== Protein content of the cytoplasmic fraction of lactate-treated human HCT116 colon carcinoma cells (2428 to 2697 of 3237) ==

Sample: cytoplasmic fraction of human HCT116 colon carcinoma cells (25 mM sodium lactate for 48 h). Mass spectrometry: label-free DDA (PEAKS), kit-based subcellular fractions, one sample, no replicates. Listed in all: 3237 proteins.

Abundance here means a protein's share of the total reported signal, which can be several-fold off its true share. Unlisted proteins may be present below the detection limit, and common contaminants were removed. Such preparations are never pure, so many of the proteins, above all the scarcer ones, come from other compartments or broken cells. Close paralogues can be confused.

rank,gene,description,amount (ppm),annotated_in
2428,MRPL13,Large ribosomal subunit protein uL13m,7,mitochondrion
2429,INPP1,Inositol polyphosphate 1-phosphatase,7,
2430,RPF2,Ribosome production factor 2 homolog,7,nucleus and nucleolus
2431,EIPR1,EARP and GARP complex-interacting protein 1,7,Golgi
2432,LSS,Lanosterol synthase,7,endoplasmic reticulum
2433,PABIR2,PABIR family member 2,7,
2434,L3MBTL3,Lethal(3)malignant brain tumor-like protein 3,6.9,nucleus
2435,ATP6V1H,V-type proton ATPase subunit H,6.9,cytoplasmic vesicle and clathrin-coated vesicle membrane
2436,HOOK1,Protein Hook homolog 1,6.9,cytoplasm and cytoskeleton
2437,RING1,E3 ubiquitin-protein ligase RING1,6.9,nucleus
2438,RPUSD2,Pseudouridylate synthase RPUSD2,6.9,
2439,ZNG1B,Zinc-regulated GTPase metalloprotein activator 1B,6.9,nucleus
2440,PC,"Pyruvate carboxylase, mitochondrial",6.8,mitochondrion
2441,SPATS2L,SPATS2-like protein,6.8,cytoplasm and nucleus
2442,UBE2B,Ubiquitin-conjugating enzyme E2 B,6.8,cell membrane and nucleus
2443,SCAF11,Protein SCAF11,6.8,nucleus
2444,SYT1,Synaptotagmin-1,6.8,cytoplasmic vesicle and secretory vesicle membrane
2445,GTF2A1,Transcription initiation factor IIA subunit 1,6.8,nucleus
2446,REXO2,"Oligoribonuclease, mitochondrial",6.7,mitochondrion and cytoplasm
2447,TANK,TRAF family member-associated NF-kappa-B activator,6.7,cytoplasm
2448,PRKAB1,5'-AMP-activated protein kinase subunit beta-1,6.7,
2449,POGZ,Pogo transposable element with ZNF domain,6.7,nucleus and chromosome
2450,ADA,Adenosine deaminase,6.7,cell membrane and cell junction
2451,FBXL18,F-box/LRR-repeat protein 18,6.7,
2452,WBP2,WW domain-binding protein 2,6.7,cytoplasm and nucleus
2453,HDHD3,Haloacid dehalogenase-like hydrolase domain-containing protein 3,6.7,
2454,EIF2D,Eukaryotic translation initiation factor 2D,6.7,cytoplasm
2455,SMC2,Structural maintenance of chromosomes protein 2,6.6,nucleus and cytoplasm
2456,TSC22D1,TSC22 domain family protein 1,6.6,cytoplasm and nucleus
2457,HLTF,Helicase-like transcription factor,6.6,cytoplasm and nucleus
2458,RAB3GAP2,Rab3 GTPase-activating protein non-catalytic subunit,6.6,cytoplasm and endoplasmic reticulum
2459,FAM91A1,Protein FAM91A1,6.6,Golgi and cytoplasmic vesicle
2460,THG1L,Probable tRNA(His) guanylyltransferase,6.6,cytoplasm and mitochondrion
2461,MORC3,MORC family CW-type zinc finger protein 3,6.6,nucleus and nucleoplasm
2462,RLIG1,RNA ligase 1,6.5,
2463,RALBP1,RalA-binding protein 1,6.5,cell membrane and cytoplasm
2464,MRPL48,Large ribosomal subunit protein mL48,6.5,mitochondrion
2465,METTL15,12S rRNA N(4)-cytidine methyltransferase METTL15,6.5,mitochondrion
2466,RNF2,E3 ubiquitin-protein ligase RING2,6.5,nucleus and cytoplasm
2467,ANKRD28,Serine/threonine-protein phosphatase 6 regulatory ankyrin repeat subunit A,6.5,nucleus and nucleoplasm
2468,METTL13,eEF1A lysine and N-terminal methyltransferase,6.5,cytoplasm and nucleus
2469,RNF7,RING-box protein 2,6.5,cytoplasm and nucleus
2470,ASCC2,Activating signal cointegrator 1 complex subunit 2,6.5,nucleus
2471,EXOC4,Exocyst complex component 4,6.4,midbody and midbody ring
2472,LAMTOR3,Ragulator complex protein LAMTOR3,6.4,late endosome membrane
2473,ACAD8,"Isobutyryl-CoA dehydrogenase, mitochondrial",6.4,mitochondrion
2474,COG2,Conserved oligomeric Golgi complex subunit 2,6.4,Golgi
2475,VAMP3,Vesicle-associated membrane protein 3,6.4,early endosome membrane and recycling endosome membrane
2476,PANK4,4'-phosphopantetheine phosphatase,6.3,cytoplasm
2477,ECI2,Enoyl-CoA delta isomerase 2,6.3,mitochondrion and peroxisome
2478,SNAPIN,SNARE-associated protein Snapin,6.3,membrane and cytoplasm
2479,MRPL41,Large ribosomal subunit protein mL41,6.3,mitochondrion
2480,CHCHD1,Small ribosomal subunit protein mS37,6.3,mitochondrion and nucleus
2481,PRCC,Proline-rich protein PRCC,6.3,nucleus
2482,AKT1S1,Proline-rich AKT1 substrate 1,6.3,cytoplasm and cytosol
2483,ACTR10,Actin-related protein 10,6.3,cytoplasm and cytoskeleton
2484,KIF2A,Kinesin-like protein KIF2A,6.3,cytoplasm and cytoskeleton
2485,P4HA2,Prolyl 4-hydroxylase subunit alpha-2,6.3,endoplasmic reticulum
2486,CHCHD10,"Coiled-coil-helix-coiled-coil-helix domain-containing protein 10, mitochondrial",6.2,mitochondrion
2487,MORF4L1,Mortality factor 4-like protein 1,6.2,nucleus
2488,LTV1,Protein LTV1 homolog,6.2,cytoplasm
2489,FECH,"Ferrochelatase, mitochondrial",6.2,mitochondrion
2490,BTAF1,TATA-binding protein-associated factor 172,6.2,nucleus
2491,FAH,Fumarylacetoacetase,6.2,
2492,SCARB1,Scavenger receptor class B member 1,6.2,cell membrane and membrane
2493,WASHC5,WASH complex subunit 5,6.1,cytoplasm and cytosol
2494,RAB6A,Ras-related protein Rab-6A,6.1,Golgi and cytoplasmic vesicle
2495,ASCC3,Activating signal cointegrator 1 complex subunit 3,6.1,nucleus and cytoplasm
2496,COQ8A,"Atypical kinase COQ8A, mitochondrial",6.1,mitochondrion
2497,ZNF512,Zinc finger protein 512,6.1,nucleus
2498,TOM1,Target of Myb1 membrane trafficking protein,6.1,cytoplasm and endosome membrane
2499,FTH1,Ferritin heavy chain,6.1,cytoplasm and lysosome
2500,UTP3,Something about silencing protein 10,6,nucleus and nucleolus
2501,SPATS2,Spermatogenesis-associated serine-rich protein 2,6,cytoplasm
2502,SIPA1,Signal-induced proliferation-associated protein 1,6,nucleus and cytoplasm
2503,RBFOX2,RNA binding protein fox-1 homolog 2,6,nucleus and cytoplasm
2504,NUDT15,Nucleotide triphosphate diphosphatase NUDT15,6,
2505,DNAJB4,DnaJ homolog subfamily B member 4,6,cytoplasm and cell membrane
2506,PRKAR2B,cAMP-dependent protein kinase type II-beta regulatory subunit,6,cytoplasm and cell membrane
2507,LRSAM1,E3 ubiquitin-protein ligase LRSAM1,5.9,cytoplasm
2508,NEK9,Serine/threonine-protein kinase Nek9,5.9,cytoplasm and nucleus
2509,MRPL20,Large ribosomal subunit protein bL20m,5.9,mitochondrion
2510,SAR1A,Small COPII coat GTPase SAR1A,5.9,endoplasmic reticulum and Golgi
2511,GTF3C3,General transcription factor 3C polypeptide 3,5.9,nucleus
2512,DYNC1LI1,Cytoplasmic dynein 1 light intermediate chain 1,5.9,cytoplasm and chromosome
2513,RBM27,RNA-binding protein 27,5.9,cytoplasm and nucleus
2514,NCBP2,Nuclear cap-binding protein subunit 2,5.9,nucleus and cytoplasm
2515,EML3,Echinoderm microtubule-associated protein-like 3,5.8,cytoplasm and cytoskeleton
2516,RRM2B,Ribonucleoside-diphosphate reductase subunit M2 B,5.8,cytoplasm and nucleus
2517,LIG1,DNA ligase 1,5.8,nucleus
2518,SWAP70,Switch-associated protein 70,5.8,cytoplasm and cell membrane
2519,EHD4,EH domain-containing protein 4,5.8,early endosome membrane and recycling endosome membrane
2520,FAM83H,Protein FAM83H,5.8,cytoplasm and cytoskeleton
2521,LIPA,Lysosomal acid lipase/cholesteryl ester hydrolase,5.8,lysosome
2522,UAP1,UDP-N-acetylhexosamine pyrophosphorylase,5.7,cytoplasm and cytosol
2523,GINS4,DNA replication complex GINS protein SLD5,5.7,nucleus and chromosome
2524,RRP15,RRP15-like protein,5.7,
2525,DPCD,Protein DPCD,5.7,
2526,AHCYL2,Adenosylhomocysteinase 3,5.7,cytoplasm and microsome
2527,IFT27,Intraflagellar transport protein 27 homolog,5.7,cell projection and cilium
2528,NCAPH,Condensin complex subunit 2,5.7,nucleus and cytoplasm
2529,METTL1,tRNA (guanine-N(7)-)-methyltransferase,5.6,nucleus
2530,BUD23,18S rRNA (guanine-N(7))-methyltransferase,5.6,nucleus and nucleoplasm
2531,CSNK1E,Casein kinase I isoform epsilon,5.6,cytoplasm and nucleus
2532,MRPS14,Small ribosomal subunit protein uS14m,5.6,mitochondrion
2533,MED4,Mediator of RNA polymerase II transcription subunit 4,5.6,nucleus
2534,MRPL40,Large ribosomal subunit protein mL40,5.6,mitochondrion
2535,DHX36,ATP-dependent DNA/RNA helicase DHX36,5.6,nucleus and cytoplasm
2536,PAK4,Serine/threonine-protein kinase PAK 4,5.6,cytoplasm
2537,PRPF38A,Pre-mRNA-splicing factor 38A,5.6,nucleus
2538,ZNF787,Zinc finger protein 787,5.6,nucleus
2539,ANKRD10,Ankyrin repeat domain-containing protein 10,5.6,
2540,MAP7,Ensconsin,5.6,cytoplasm and perinuclear region
2541,TIMM8A,Mitochondrial import inner membrane translocase subunit Tim8 A,5.5,mitochondrion
2542,TP53I3,Quinone oxidoreductase PIG3,5.5,
2543,MAN2B1,Lysosomal alpha-mannosidase,5.5,lysosome
2544,PRKD2,Serine/threonine-protein kinase D2,5.5,cytoplasm and cell membrane
2545,GGA1,ADP-ribosylation factor-binding protein GGA1,5.5,Golgi and endosome membrane
2546,PSMG4,Proteasome assembly chaperone 4,5.5,
2547,CPSF4,Cleavage and polyadenylation specificity factor subunit 4,5.5,nucleus
2548,CLPB,Mitochondrial disaggregase,5.5,mitochondrion
2549,RABGGTB,Geranylgeranyl transferase type-2 subunit beta,5.4,
2550,SCAF4,SR-related and CTD-associated factor 4,5.4,nucleus
2551,RPTOR,Regulatory-associated protein of mTOR,5.4,lysosome and cytoplasm
2552,DNAJB6,DnaJ homolog subfamily B member 6,5.4,cytoplasm and perinuclear region
2553,NMD3,60S ribosomal export protein NMD3,5.4,cytoplasm and nucleus
2554,SELENOO,"Protein adenylyltransferase SelO, mitochondrial",5.4,mitochondrion
2555,SIRT5,"NAD-dependent protein deacylase sirtuin-5, mitochondrial",5.4,mitochondrion and cytoplasm
2556,SNIP1,Smad nuclear-interacting protein 1,5.4,nucleus
2557,GABARAP,Gamma-aminobutyric acid receptor-associated protein,5.4,cytoplasmic vesicle and autophagosome membrane
2558,GABARAPL1,Gamma-aminobutyric acid receptor-associated protein-like 1,5.4,cytoplasmic vesicle and autophagosome
2559,ABRAXAS2,BRISC complex subunit Abraxas 2,5.4,cytoplasm and nucleus
2560,TRIM32,E3 ubiquitin-protein ligase TRIM32,5.4,cytoplasm and mitochondrion
2561,ELP3,Elongator complex protein 3,5.4,cytoplasm and nucleus
2562,SCYL1,N-terminal kinase-like protein,5.4,cytoplasm and cytoskeleton
2563,AAR2,Protein AAR2 homolog,5.3,
2564,NHERF2,Na(+)/H(+) exchange regulatory cofactor NHE-RF2,5.3,endomembrane system and nucleus
2565,POLR2K,"DNA-directed RNA polymerases I, II, and III subunit RPABC4",5.3,nucleus and nucleolus
2566,GAK,Cyclin-G-associated kinase,5.3,cytoplasm and perinuclear region
2567,DUSP23,Dual specificity protein phosphatase 23,5.3,cytoplasm and cytosol
2568,MMUT,"Methylmalonyl-CoA mutase, mitochondrial",5.3,mitochondrion and cytoplasm
2569,TOR1AIP2,"Torsin-1A-interacting protein 2, isoform IFRG15",5.3,
2570,RPAP1,RNA polymerase II-associated protein 1,5.3,nucleus
2571,UBQLN2,Ubiquilin-2,5.3,cytoplasm and nucleus
2572,UBXN4,UBX domain-containing protein 4,5.2,endoplasmic reticulum and nucleus
2573,DAP,Death-associated protein 1,5.2,
2574,PYCR3,Pyrroline-5-carboxylate reductase 3,5.2,cytoplasm
2575,KDM5C,Lysine-specific demethylase 5C,5.2,nucleus
2576,ANAPC1,Anaphase-promoting complex subunit 1,5.2,
2577,SNX12,Sorting nexin-12,5.2,membrane
2578,POFUT1,GDP-fucose protein O-fucosyltransferase 1,5.1,endoplasmic reticulum
2579,PSME3IP1,PSME3-interacting protein,5.1,nucleus
2580,DDX28,Probable ATP-dependent RNA helicase DDX28,5.1,nucleus and mitochondrion
2581,HELLS,Lymphoid-specific helicase,5.1,nucleus
2582,CLYBL,"Citramalyl-CoA lyase, mitochondrial",5.1,mitochondrion
2583,UBE2L6,Ubiquitin/ISG15-conjugating enzyme E2 L6,5.1,
2584,PRKCD,Protein kinase C delta type,5.1,cytoplasm and perinuclear region
2585,AKAP9,A-kinase anchor protein 9,5,Golgi and cytoplasm
2586,PRMT3,Protein arginine N-methyltransferase 3,5,cytoplasm and cytosol
2587,NCAPG,Condensin complex subunit 3,5,nucleus and cytoplasm
2588,PPP4R1,Serine/threonine-protein phosphatase 4 regulatory subunit 1,5,
2589,CDC23,Cell division cycle protein 23 homolog,5,
2590,MYO1E,Unconventional myosin-Ie,5,cytoplasm and cytoskeleton
2591,PRP4K,Serine/threonine-protein kinase PRP4 homolog,5,nucleus and chromosome
2592,BAIAP2L1,BAR/IMD domain-containing adapter protein 2-like 1,5,cytoplasm and cytoskeleton
2593,LAMC1,Laminin subunit gamma-1,5,secreted and extracellular space
2594,CRYM,Ketimine reductase mu-crystallin,5,cytoplasm
2595,ACAA2,"3-ketoacyl-CoA thiolase, mitochondrial",5,mitochondrion
2596,TSSC4,U5 small nuclear ribonucleoprotein TSSC4,5,nucleus and cytoplasm
2597,AKT1,RAC-alpha serine/threonine-protein kinase,5,cytoplasm and nucleus
2598,RBM7,RNA-binding protein 7,5,nucleus and nucleoplasm
2599,PAXX,Protein PAXX,5,nucleus and chromosome
2600,ATG7,Ubiquitin-like modifier-activating enzyme ATG7,5,cytoplasm and preautophagosomal structure
2601,DYNLT1,Dynein light chain Tctex-type 1,4.9,Golgi and cytoplasm
2602,CLIP2,CAP-Gly domain-containing linker protein 2,4.9,cytoplasm and cytoskeleton
2603,TLN2,Talin-2,4.9,cytoplasm and cell junction
2604,NAPG,Gamma-soluble NSF attachment protein,4.9,membrane and Golgi
2605,BRK1,Protein BRICK1,4.9,cytoplasm and cytoskeleton
2606,RAC3,Ras-related C3 botulinum toxin substrate 3,4.9,cytoplasm and endomembrane system
2607,NLE1,Notchless protein homolog 1,4.9,nucleus and nucleolus
2608,MDK,Midkine,4.9,secreted
2609,NGDN,Neuroguidin,4.9,nucleus and nucleolus
2610,MRPL33,Large ribosomal subunit protein bL33m,4.9,mitochondrion
2611,SGSH,N-sulphoglucosamine sulphohydrolase,4.9,lysosome
2612,TRMT2A,tRNA (uracil-5-)-methyltransferase homolog A,4.9,cytoplasm and cytosol
2613,TRIP6,Thyroid receptor-interacting protein 6,4.9,cytoplasm and cytoskeleton
2614,MALT1,Mucosa-associated lymphoid tissue lymphoma translocation protein 1,4.9,cytoplasm and perinuclear region
2615,SPRY4,Protein sprouty homolog 4,4.9,cytoplasm and cell projection
2616,PODXL,Podocalyxin,4.8,apical cell membrane and cell projection
2617,GPALPP1,GPALPP motifs-containing protein 1,4.8,
2618,NUDT3,Diphosphoinositol polyphosphate phosphohydrolase 1,4.8,cytoplasm and nucleus
2619,CNOT10,CCR4-NOT transcription complex subunit 10,4.8,cytoplasm and nucleus
2620,MRPS16,Small ribosomal subunit protein bS16m,4.8,mitochondrion
2621,CKS2,Cyclin-dependent kinases regulatory subunit 2,4.8,
2622,GYS1,"Glycogen [starch] synthase, muscle",4.8,
2623,TCF7L2,Transcription factor 7-like 2,4.8,nucleus and pml body
2624,AP1S1,AP-1 complex subunit sigma-1A,4.8,Golgi and cytoplasmic vesicle membrane
2625,WASF2,Actin-binding protein WASF2,4.8,cytoplasm and cytoskeleton
2626,TUBGCP2,Gamma-tubulin complex component 2,4.7,cytoplasm and cytoskeleton
2627,C8orf82,UPF0598 protein C8orf82,4.7,
2628,BPHL,Serine hydrolase BPHL,4.7,mitochondrion
2629,UBE2A,Ubiquitin-conjugating enzyme E2 A,4.7,late endosome and lysosome
2630,HOMER3,Homer protein homolog 3,4.7,cytoplasm and postsynaptic density
2631,GMEB1,Glucocorticoid modulatory element-binding protein 1,4.7,nucleus and cytoplasm
2632,STRIP1,Striatin-interacting protein 1,4.6,cytoplasm
2633,SCAMP3,Secretory carrier-associated membrane protein 3,4.6,membrane
2634,RALB,Ras-related protein Ral-B,4.6,cell membrane and midbody
2635,ARK2N,Protein ARK2N,4.6,nucleus
2636,MORF4L2,Mortality factor 4-like protein 2,4.6,nucleus
2637,SHOC2,Leucine-rich repeat protein SHOC-2,4.6,cytoplasm and nucleus
2638,TRIP13,Pachytene checkpoint protein 2 homolog,4.6,
2639,GEMIN7,Gem-associated protein 7,4.6,nucleus and nucleoplasm
2640,HAGH,"Hydroxyacylglutathione hydrolase, mitochondrial",4.6,mitochondrion and cytoplasm
2641,HS1BP3,HCLS1-binding protein 3,4.6,
2642,SFSWAP,"Splicing factor, suppressor of white-apricot homolog",4.6,nucleus
2643,TBK1,Serine/threonine-protein kinase TBK1,4.6,cytoplasm
2644,RAB21,Ras-related protein Rab-21,4.5,endoplasmic reticulum and Golgi
2645,GLMN,Glomulin,4.5,
2646,SNRNP27,U4/U6.U5 small nuclear ribonucleoprotein 27 kDa protein,4.5,nucleus
2647,PSMG3,Proteasome assembly chaperone 3,4.5,
2648,PDCD10,Programmed cell death protein 10,4.5,cytoplasm and Golgi
2649,PUDP,Pseudouridine-5'-phosphatase,4.5,
2650,ABHD5,1-acylglycerol-3-phosphate O-acyltransferase ABHD5,4.5,cytoplasm and lipid droplet
2651,TNPO2,Transportin-2,4.5,cytoplasm and nucleus
2652,C2orf49,Ashwin,4.5,nucleus
2653,WDFY1,WD repeat and FYVE domain-containing protein 1,4.5,early endosome
2654,GAN,Gigaxonin,4.4,cytoplasm and cytoskeleton
2655,MRPL22,Large ribosomal subunit protein uL22m,4.4,mitochondrion
2656,SNX27,Sorting nexin-27,4.4,early endosome membrane and cytoplasm
2657,APTX,Aprataxin,4.4,nucleus and nucleoplasm
2658,BCKDHA,"2-oxoisovalerate dehydrogenase subunit alpha, mitochondrial",4.3,mitochondrion
2659,CPD,Carboxypeptidase D,4.3,cell membrane
2660,MED29,Mediator of RNA polymerase II transcription subunit 29,4.3,nucleus
2661,ZMAT2,Zinc finger matrin-type protein 2,4.3,nucleus
2662,ARHGEF16,Rho guanine nucleotide exchange factor 16,4.3,cytoplasm
2663,ARMC1,Armadillo repeat-containing protein 1,4.3,cytoplasm and mitochondrion
2664,RSRC2,Arginine/serine-rich coiled-coil protein 2,4.3,
2665,PHLDA1,Pleckstrin homology-like domain family A member 1,4.3,cytoplasm and cytoplasmic vesicle
2666,HOOK3,Protein Hook homolog 3,4.3,cytoplasm and cytoskeleton
2667,TACC1,Transforming acidic coiled-coil-containing protein 1,4.3,cytoplasm and nucleus
2668,EFL1,Elongation factor-like GTPase 1,4.3,
2669,IFIT5,Interferon-induced protein with tetratricopeptide repeats 5,4.3,cell projection and ruffle membrane
2670,HSPA2,Heat shock-related 70 kDa protein 2,4.3,cytoplasm and cytoskeleton
2671,TPRG1L,Tumor protein p63-regulated gene 1-like protein,4.3,cytoplasmic vesicle and secretory vesicle
2672,DDX10,Probable ATP-dependent RNA helicase DDX10,4.2,cytoplasm and nucleus
2673,SPOUT1,28S rRNA (uridine-N(3))-methyltransferase,4.2,cytoplasm and cytoskeleton
2674,TSPAN6,Tetraspanin-6,4.2,membrane
2675,SDF2,Stromal cell-derived factor 2,4.2,secreted
2676,HID1,Protein HID1,4.2,cytoplasm and Golgi
2677,NABP2,SOSS complex subunit B1,4.2,nucleus
2678,NISCH,Nischarin,4.2,cell membrane and cytoplasm
2679,RBM4B,RNA-binding protein 4B,4.2,nucleus and nucleolus
2680,GMPR,GMP reductase 1,4.2,
2681,SEPTIN10,Septin-10,4.2,cytoplasm and cytoskeleton
2682,DDX56,Probable ATP-dependent RNA helicase DDX56,4.2,nucleus and nucleolus
2683,ISCU,Iron-sulfur cluster assembly enzyme ISCU,4.2,mitochondrion and cytoplasm
2684,VHL,von Hippel-Lindau disease tumor suppressor,4.1,cytoplasm and cell membrane
2685,PRIM2,DNA primase large subunit,4.1,
2686,SLX9,Ribosome biogenesis protein SLX9 homolog,4.1,nucleus and nucleolus
2687,CDC42EP4,Cdc42 effector protein 4,4.1,endomembrane system and cytoplasm
2688,DDX50,ATP-dependent RNA helicase DDX50,4.1,nucleus and nucleolus
2689,CEP170,Centrosomal protein of 170 kDa,4.1,cytoplasm and cytoskeleton
2690,POGLUT3,Protein O-glucosyltransferase 3,4.1,endoplasmic reticulum
2691,ARHGAP17,Rho GTPase-activating protein 17,4.1,membrane and cytoplasm
2692,BIN1,Myc box-dependent-interacting protein 1,4.1,nucleus and cytoplasm
2693,ERC1,ELKS/Rab6-interacting/CAST family member 1,4.1,cytoplasm and cytoskeleton
2694,THNSL1,Threonine synthase-like 1,4.1,
2695,SETD3,Actin-histidine N-methyltransferase,4,cytoplasm and nucleus
2696,MIEN1,Migration and invasion enhancer 1,4,cytoplasm and cytosol
2697,FRMD8,FERM domain-containing protein 8,4,cytoplasm and cytosol